# Chlamydomonas reinhardtii Dynein regulatory complex subunit 3 (DRC3)

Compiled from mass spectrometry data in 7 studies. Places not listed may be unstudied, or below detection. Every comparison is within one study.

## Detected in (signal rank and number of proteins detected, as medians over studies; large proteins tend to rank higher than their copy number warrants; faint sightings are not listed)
- cultured cells	no. 2900 of 6200 (4 studies, 820 to 3800)

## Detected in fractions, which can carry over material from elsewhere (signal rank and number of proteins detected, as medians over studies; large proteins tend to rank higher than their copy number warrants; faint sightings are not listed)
- cultured cells, cilia	no. 170 of 820 (1 study)
- cilia	no. 220 of 1000 (2 studies, 210 to 240)